CD8+ versus CD4+ activated T-cell blasts from mouse spleen

Splenic CD8+ and CD4+ T cells from C57BL/6 mice were separately activated with anti-CD3/CD28 for six days to generate T-cell blasts, and whole-cell lysates of the two populations were compared. CD8+ T cells become cytotoxic effectors, while CD4+ T cells mainly act as helpers that coordinate other immune cells.

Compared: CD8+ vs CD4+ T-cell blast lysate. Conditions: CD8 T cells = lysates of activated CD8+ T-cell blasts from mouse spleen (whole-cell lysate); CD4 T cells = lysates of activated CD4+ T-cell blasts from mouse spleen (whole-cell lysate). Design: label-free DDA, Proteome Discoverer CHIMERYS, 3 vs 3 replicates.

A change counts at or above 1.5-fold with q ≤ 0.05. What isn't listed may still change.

Of 3965 proteins tested, 111 were higher and 118 lower in “CD8 T cells” than in “CD4 T cells”.

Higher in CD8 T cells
Symbol	Protein	Fold change	Replicates agreeing	q
Xcl1	Lymphotactin	75×	3/3	0.0003
Ifng	Interferon gamma	36×	3/3	3e-05
Slamf7	SLAM family member 7	33×	3/3	0.01
Cd8a	T-cell surface glycoprotein CD8 alpha chain	24×	3/3	0.0004
Tdrd3	Tudor domain-containing protein 3	17×	3/3	0.0007
Gzma	Granzyme A	17×	3/3	0.0003
Sema4a	Semaphorin-4A	12×	3/3	0.02
Ifitm2	Interferon-induced transmembrane protein 2	7×	3/3	0.0008
Cd8b	T-cell surface glycoprotein CD8 beta chain	6.2×	3/3	0.01
Plek	Pleckstrin	5.8×	3/3	0.0008
Ivd	Isovaleryl-CoA dehydrogenase, mitochondrial	5×	3/3	0.0007
Lgals3	Galectin-3	4.6×	3/3	8e-05
Slc39a6	Zinc transporter ZIP6	4.5×	3/3	0.03
Cd82	CD82 antigen	4.3×	3/3	0.002
Arsb	Arylsulfatase B	3.9×	3/3	0.007
Isg15	Ubiquitin-like protein ISG15	3.9×	3/3	0.007
Prkch	Protein kinase C eta type	3.7×	3/3	0.02
Pafah1b3	Platelet-activating factor acetylhydrolase IB subunit alpha1	3.6×	3/3	0.01
B4galnt1	Beta-1,4 N-acetylgalactosaminyltransferase 1	3.5×	3/3	0.004
Kdm5a	Lysine-specific demethylase 5A	3.5×	3/3	0.05
Usp48	Ubiquitin carboxyl-terminal hydrolase 48	3.4×	3/3	0.005
Tlr1	Toll-like receptor 1	3.4×	3/3	0.001
Ddi2	Protein DDI1 homolog 2	3.3×	3/3	0.05
Cenpu	Centromere protein U	3.3×	3/3	0.02
Ikbke	Inhibitor of nuclear factor kappa-B kinase subunit epsilon	3.3×	3/3	0.0008
Abcb1b	ATP-dependent translocase ABCB1	3.2×	3/3	0.007
Eno3	Beta-enolase	3.2×	3/3	0.007
Slx9	Ribosome biogenesis protein SLX9 homolog	3.2×	3/3	0.02
Nedd4	E3 ubiquitin-protein ligase NEDD4	3.2×	3/3	0.007
Clic4	Chloride intracellular channel protein 4	3.2×	3/3	0.0008
Runx3	Runt-related transcription factor 3	3.1×	3/3	0.002
Trappc4	Trafficking protein particle complex subunit 4	3.1×	3/3	0.02
Selplg	P-selectin glycoprotein ligand 1	3.1×	3/3	0.02
Gzmb	Granzyme B(G,H)	3×	3/3	0.0001
Icam1	Intercellular adhesion molecule 1	2.9×	3/3	0.02
Cyth4	Cytohesin-4	2.9×	3/3	0.02
Virma	Protein virilizer homolog	2.9×	3/3	0.02
Niban1	Protein Niban 1	2.8×	3/3	0.0008
Serpinb6	Serpin B6	2.8×	3/3	0.002
H2-Q7	H-2 class I histocompatibility antigen, Q7 alpha chain	2.6×	3/3	0.003
Anxa4	Annexin A4	2.6×	3/3	0.02
Asns	Asparagine synthetase [glutamine-hydrolyzing]	2.5×	3/3	0.0006
Gmppa	Mannose-1-phosphate guanylyltransferase regulatory subunit alpha	2.5×	3/3	0.03
Gbp3	Guanylate-binding protein 3	2.5×	3/3	0.01
Trim21	E3 ubiquitin-protein ligase TRIM21	2.5×	3/3	0.02
Bcat1	Branched-chain-amino-acid aminotransferase, cytosolic	2.4×	3/3	0.002
Golim4	Golgi integral membrane protein 4	2.4×	3/3	0.02
Gm12250	Interferon-gamma-inducible GTPase 10	2.4×	3/3	0.004
Ehd1	EH domain-containing protein 1	2.3×	3/3	0.0003
Stat1	Signal transducer and activator of transcription 1	2.3×	3/3	0.0004
Igf2r	Cation-independent mannose-6-phosphate receptor	2.3×	3/3	0.001
Emb	Embigin	2.3×	3/3	0.003
Ftl1	Ferritin light chain 1	2.2×	3/3	0.02
Slc16a3	Monocarboxylate transporter 4	2.2×	3/3	0.02
Zzef1	Zinc finger ZZ-type and EF-hand domain-containing protein 1	2.2×	3/3	0.02
Smyd5	Protein-lysine N-trimethyltransferase SMYD5	2.2×	3/3	0.04
Trpv2	Transient receptor potential cation channel subfamily V member 2	2.2×	3/3	0.02
Atxn2l	Ataxin-2-like protein	2.1×	3/3	0.001
Rps6ka1	Ribosomal protein S6 kinase alpha-1	2.1×	3/3	0.02
Efhd2	EF-hand domain-containing protein D2	2.1×	3/3	0.002
Lin7c	Protein lin-7 homolog C	2×	3/3	0.03
Glipr2	Golgi-associated plant pathogenesis-related protein 1	2×	3/3	0.01
Lpxn	Leupaxin	2×	3/3	0.05
Slc3a2	Amino acid transporter heavy chain SLC3A2	2×	3/3	0.0007
Psmg3	Proteasome assembly chaperone 3	2×	3/3	0.02
Gch1	GTP cyclohydrolase 1	2×	3/3	0.02
Vps28	Vacuolar protein sorting-associated protein 28 homolog	2×	3/3	0.03
Ehd4	EH domain-containing protein 4	2×	3/3	0.01
Rpl22l1	Ribosomal protein eL22-like 1	2×	3/3	0.004
Thy1	Thy-1 membrane glycoprotein	2×	3/3	0.003
Itgal	Integrin alpha-L	2×	3/3	0.0008
Slc2a3	Solute carrier family 2, facilitated glucose transporter member 3	1.9×	3/3	0.02
Ric8a	Chaperone Ric-8A	1.9×	3/3	0.03
Maip1	m-AAA protease-interacting protein 1, mitochondrial	1.9×	3/3	0.04
Ecpas	Proteasome adapter and scaffold protein ECM29	1.9×	3/3	0.01
Cab39	Calcium-binding protein 39	1.9×	3/3	0.001
Slc1a5	Neutral amino acid transporter B(0)	1.9×	3/3	0.002
Rab27a	Ras-related protein Rab-27A	1.8×	3/3	0.02
Tbc1d10c	Carabin	1.8×	3/3	0.02
Cd48	CD48 antigen	1.8×	3/3	0.008
Pstpip1	Proline-serine-threonine phosphatase-interacting protein 1	1.8×	3/3	0.02
Nfkb2	Nuclear factor NF-kappa-B p100 subunit	1.7×	3/3	0.008
Slc7a5	Large neutral amino acids transporter small subunit 1	1.7×	3/3	0.004
Twf1	Twinfilin-1	1.7×	3/3	0.05
Gbp2	Guanylate-binding protein 2	1.7×	3/3	0.006
Bsg	Basigin	1.7×	3/3	0.006
Apobec3	DNA dC->dU-editing enzyme APOBEC-3	1.7×	3/3	0.003
Ube2m	NEDD8-conjugating enzyme Ubc12	1.7×	3/3	0.007
Pld3	5'-3' exonuclease PLD3	1.7×	3/3	0.02
Ostf1	Osteoclast-stimulating factor 1	1.7×	3/3	0.004
Stat3	Signal transducer and activator of transcription 3	1.6×	3/3	0.04
Rras2	Ras-related protein R-Ras2	1.6×	3/3	0.003
Casp3	Caspase-3	1.6×	3/3	0.001
Gfpt1	Glutamine--fructose-6-phosphate aminotransferase [isomerizing] 1	1.6×	3/3	0.01
Lgals1	Galectin-1	1.6×	3/3	0.003
P2rx7	P2X purinoceptor 7	1.6×	3/3	0.02
Cpox	Oxygen-dependent coproporphyrinogen-III oxidase, mitochondrial	1.6×	3/3	0.03
Cars1	Cysteine--tRNA ligase, cytoplasmic	1.6×	3/3	0.01
Gmds	GDP-mannose 4,6 dehydratase	1.5×	3/3	0.03
Gbp7	Guanylate-binding protein 7	1.5×	3/3	0.007
Hsph1	Heat shock protein 105 kDa	1.5×	3/3	0.002
Lsm12	Protein LSM12	1.5×	3/3	0.04
H2-Q8	H-2 class I histocompatibility antigen, Q8 alpha chain	1.5×	3/3	0.01
Ap3b1	AP-3 complex subunit beta-1	1.5×	3/3	0.05
Hk2	Hexokinase-2	1.5×	3/3	0.01

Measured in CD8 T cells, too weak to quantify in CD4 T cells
Gene name	Description	Replicates detected
Ly6c2	Lymphocyte antigen 6C2	3/3
Crtam	Cytotoxic and regulatory T-cell molecule	3/3
Trabd	TraB domain-containing protein	3/3
Ctsw	Cathepsin W	3/3
Nlrc3	Protein NLRC3	3/3
Mpnd	MPN domain-containing protein	3/3

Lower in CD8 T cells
Gene	Protein name	Fold change	Replicates agreeing	q
Cd4	T-cell surface glycoprotein CD4	22×	2/2	0.0002
Ckb	Creatine kinase B-type	8.3×	3/3	0.001
Atp10a	Phospholipid-transporting ATPase VA	5.8×	3/3	0.01
Slc25a24	Mitochondrial adenyl nucleotide antiporter SLC25A24	4.2×	3/3	0.0009
Slamf1	Signaling lymphocytic activation molecule	4.1×	3/3	0.03
Kbtbd11	Kelch repeat and BTB domain-containing protein 11	4.1×	3/3	0.0008
Fbxo6	F-box only protein 6	3.9×	3/3	0.006
Akr1c13	Aldo-keto reductase family 1 member C13	3.7×	3/3	0.02
Tram1	Translocating chain-associated membrane protein 1	3.5×	3/3	0.02
Pc	Pyruvate carboxylase, mitochondrial	3.5×	3/3	0.0003
Egr2	E3 SUMO-protein ligase EGR2	3.3×	3/3	0.01
Aldh2	Aldehyde dehydrogenase, mitochondrial	3.2×	3/3	0.0009
Arhgap15	Rho GTPase-activating protein 15	3.1×	3/3	0.04
S100a13	Protein S100-A13	3×	3/3	0.004
Ptgr3	Prostaglandin reductase-3	3×	3/3	0.03
H1-0	Histone H1.0	3×	3/3	0.03
Gcdh	Glutaryl-CoA dehydrogenase, mitochondrial	2.9×	3/3	0.02
Vsir	V-type immunoglobulin domain-containing suppressor of T-cell activation	2.9×	3/3	0.04
Yy1	Transcriptional repressor protein YY1	2.8×	3/3	0.03
Chmp1b1	Charged multivesicular body protein 1B1	2.8×	3/3	0.02
Dgka	Diacylglycerol kinase alpha	2.8×	3/3	0.01
Grk6	G protein-coupled receptor kinase 6	2.8×	3/3	0.05
Ass1	Argininosuccinate synthase	2.7×	3/3	7e-05
Gm2a	Ganglioside GM2 activator	2.7×	3/3	0.003
Cd6	T-cell differentiation antigen CD6	2.6×	3/3	0.04
Ptpn9	Tyrosine-protein phosphatase non-receptor type 9	2.6×	3/3	0.03
P10404	MLV-related proviral Env polyprotein	2.6×	3/3	0.02
Cd5	T-cell surface glycoprotein CD5	2.6×	3/3	0.0004
Slfn1	Schlafen family member 1	2.5×	3/3	0.001
Crmp1	Dihydropyrimidinase-related protein 1	2.5×	3/3	0.002
Fyb1	FYN-binding protein 1	2.4×	3/3	0.006
Actn1	Alpha-actinin-1	2.4×	3/3	0.002
Ccs	Copper chaperone for superoxide dismutase	2.3×	3/3	0.03
Ap1s1	AP-1 complex subunit sigma-1A	2.3×	3/3	0.05
Ndufb4	NADH dehydrogenase [ubiquinone] 1 beta subcomplex subunit 4	2.2×	3/3	0.02
Gzmc	Granzyme C	2.2×	3/3	0.02
Hadh	Hydroxyacyl-coenzyme A dehydrogenase, mitochondrial	2.2×	3/3	0.03
Prdx4	Peroxiredoxin-4	2.2×	3/3	0.003
Ndst1	Bifunctional heparan sulfate N-deacetylase/N-sulfotransferase 1	2.2×	3/3	0.02
Pnp	Purine nucleoside phosphorylase	2.1×	3/3	0.002
Mtarc2	Mitochondrial amidoxime reducing component 2	2.1×	3/3	0.008
Capg	Macrophage-capping protein	2.1×	3/3	0.003
Adnp	Activity-dependent neuroprotector homeobox protein	2.1×	3/3	0.02
Nin	Ninein	2.1×	3/3	0.03
Nsd3	Histone-lysine N-methyltransferase NSD3	2.1×	3/3	0.03
Tnfaip8l2	Tumor necrosis factor alpha-induced protein 8-like protein 2	2.1×	3/3	0.009
Dhrs4	Dehydrogenase/reductase SDR family member 4	2.1×	3/3	0.01
Npc2	NPC intracellular cholesterol transporter 2	2.1×	3/3	0.0008
Kif22	Kinesin-like protein KIF22	2.1×	3/3	0.02
Kif4	Chromosome-associated kinesin KIF4	2.1×	3/3	0.03
Cd2ap	CD2-associated protein	2.1×	3/3	0.03
Ifi30	Gamma-interferon-inducible lysosomal thiol reductase	2×	3/3	0.02
Hexb	Beta-hexosaminidase subunit beta	2×	3/3	0.04
Ldhb	L-lactate dehydrogenase B chain	2×	3/3	0.01
Atp2a3	Sarcoplasmic/endoplasmic reticulum calcium ATPase 3	2×	3/3	0.0009
Pcca	Propionyl-CoA carboxylase alpha chain, mitochondrial	2×	3/3	0.05
Syne3	Nesprin-3	1.9×	3/3	0.03
Dpf2	Zinc finger protein ubi-d4	1.9×	3/3	0.01
Taf9	Transcription initiation factor TFIID subunit 9	1.9×	3/3	0.04
Sntb2	Beta-2-syntrophin	1.9×	3/3	0.04
Apool	MICOS complex subunit Mic27	1.9×	3/3	0.01
Macroh2a2	Core histone macro-H2A.2	1.9×	3/3	0.05
Inpp1	Inositol polyphosphate 1-phosphatase	1.9×	3/3	0.05
Idh2	Isocitrate dehydrogenase [NADP], mitochondrial	1.9×	3/3	0.01
Cirbp	Cold-inducible RNA-binding protein	1.8×	3/3	0.02
Ahctf1	Protein ELYS	1.8×	3/3	0.007
Ctss	Cathepsin S	1.8×	3/3	0.02
Stag2	Cohesin subunit SA-2	1.8×	3/3	0.003
Cd2	T-cell surface antigen CD2	1.8×	3/3	0.02
Anxa5	Annexin A5	1.8×	3/3	0.02
Hmgb3	High mobility group protein B3	1.8×	3/3	0.04
Atad2	ATPase family AAA domain-containing protein 2	1.8×	3/3	0.02
Acat1	Acetyl-CoA acetyltransferase, mitochondrial	1.7×	3/3	0.002
Itgb7	Integrin beta-7	1.7×	3/3	0.02
Acaa2	3-ketoacyl-CoA thiolase, mitochondrial	1.7×	3/3	0.003
Aco1	Cytoplasmic aconitate hydratase	1.7×	3/3	0.02
Add1	Alpha-adducin	1.7×	3/3	0.01
Sh3kbp1	SH3 domain-containing kinase-binding protein 1	1.7×	3/3	0.003
Coro7	Coronin-7	1.7×	3/3	0.02
Rasa3	Ras GTPase-activating protein 3	1.7×	3/3	0.02
Hnrnpll	Heterogeneous nuclear ribonucleoprotein L-like	1.7×	3/3	0.02
Rexo2	Oligoribonuclease, mitochondrial	1.7×	3/3	0.03
Mtco1	Cytochrome c oxidase subunit 1	1.7×	3/3	0.02
Ccar2	Cell cycle and apoptosis regulator protein 2	1.6×	3/3	0.006
Cdca8	Borealin	1.6×	3/3	0.03
Sptan1	Spectrin alpha chain, non-erythrocytic 1	1.6×	3/3	0.002
Clint1	Clathrin interactor 1	1.6×	3/3	0.01
Eefsec	Selenocysteine-specific elongation factor	1.6×	3/3	0.01
Hp1bp3	Heterochromatin protein 1-binding protein 3	1.6×	3/3	0.004
Prorsd1	Prolyl-tRNA synthetase associated domain-containing protein 1	1.6×	3/3	0.05
Prim1	DNA primase small subunit	1.6×	3/3	0.05
Wdr82	WD repeat-containing protein 82	1.6×	3/3	0.03
Lta4h	Leukotriene A-4 hydrolase	1.6×	3/3	0.003
Inpp4b	Type II inositol 3,4-bisphosphate 4-phosphatase	1.6×	3/3	0.006
Mapk3	Mitogen-activated protein kinase 3	1.6×	3/3	0.02
Limd2	LIM domain-containing protein 2	1.6×	3/3	0.04
Add3	Gamma-adducin	1.6×	3/3	0.01
Ndufs1	NADH-ubiquinone oxidoreductase 75 kDa subunit, mitochondrial	1.6×	3/3	0.007
Sptbn1	Spectrin beta chain, non-erythrocytic 1	1.6×	3/3	0.002
Hk1	Hexokinase-1	1.6×	3/3	0.0007
Ndufa9	NADH dehydrogenase [ubiquinone] 1 alpha subcomplex subunit 9, mitochondrial	1.6×	3/3	0.02
Arhgap45	Rho GTPase-activating protein 45	1.6×	3/3	0.003
Poldip3	Polymerase delta-interacting protein 3	1.6×	3/3	0.05
Snx2	Sorting nexin-2	1.5×	3/3	0.003
Smarcd2	SWI/SNF-related matrix-associated actin-dependent regulator of chromatin subfamily D member 2	1.5×	3/3	0.01
Fkbp1a	Peptidyl-prolyl cis-trans isomerase FKBP1A	1.5×	3/3	0.01
Mki67	Proliferation marker protein Ki-67	1.5×	3/3	0.0005
H1-3	Histone H1.3	1.5×	3/3	0.05
Tecr	Very-long-chain enoyl-CoA reductase	1.5×	3/3	0.006
Macroh2a1	Core histone macro-H2A.1	1.5×	3/3	0.002
Anp32a	Acidic leucine-rich nuclear phosphoprotein 32 family member A	1.5×	3/3	0.0009

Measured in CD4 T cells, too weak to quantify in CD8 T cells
Gene	Name	Replicates detected
Nr4a1	Nuclear receptor subfamily 4 group A member 1	3/3
Kctd3	BTB/POZ domain-containing protein KCTD3	3/3
Zbtb1	Zinc finger and BTB domain-containing protein 1	3/3
Runx1	Runt-related transcription factor 1	3/3
Dennd2c	DENN domain-containing protein 2C	3/3
Cdca5	Sororin	3/3
Tnfsf8	Tumor necrosis factor ligand superfamily member 8	3/3

Lineage markers behave as expected, with CD8 alpha and beta higher and CD4 lower in the CD8+ blasts. The CD8+ side also carries cytotoxic and effector molecules such as granzyme A, interferon gamma, lymphotactin (Xcl1), CRTAM and cathepsin W. The CD4+ blasts show more CD5, CD6, SLAM and the activation-linked transcription factors EGR2 and NR4A1, and CD30 ligand (Tnfsf8) was not detected in the CD8+ blasts.